== IAH1 (Isoamyl acetate-hydrolyzing esterase) in Candida albicans [A0A1D8PUB6] ==

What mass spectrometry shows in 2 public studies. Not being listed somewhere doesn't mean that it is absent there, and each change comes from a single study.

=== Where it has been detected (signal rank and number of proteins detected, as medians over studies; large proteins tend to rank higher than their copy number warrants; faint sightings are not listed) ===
  cultured cells [#2000 of 3400 (2 studies, 1600 to 2400)]

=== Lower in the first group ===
  Candida albicans SC5314 cells; Lee medium vs YNB minimal medium: 3.4x (n=4)
  Candida albicans SC5314 cells; Spider medium vs YNB minimal medium: 3.8x (n=4)